Adenosylmethionine-8-amino-7-oxononanoate aminotransferase (bioA), Bordetella pertussis

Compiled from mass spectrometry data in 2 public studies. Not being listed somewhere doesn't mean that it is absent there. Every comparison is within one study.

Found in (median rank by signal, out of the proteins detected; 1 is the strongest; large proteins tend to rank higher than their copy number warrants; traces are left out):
* cultured cells — no. 990 of 1500 (1 study)

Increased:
* hfq deletion vs wild type, both in iron-replete medium — Bordetella pertussis Tohama I cultured in Steiner-Scholte medium — quantified only in hfq mutant iron-replete (n=4)
* hfq deletion vs wild type, both in iron-depleted medium — Bordetella pertussis Tohama I cultured in Steiner-Scholte medium — quantified only in hfq mutant iron-depleted (n=4)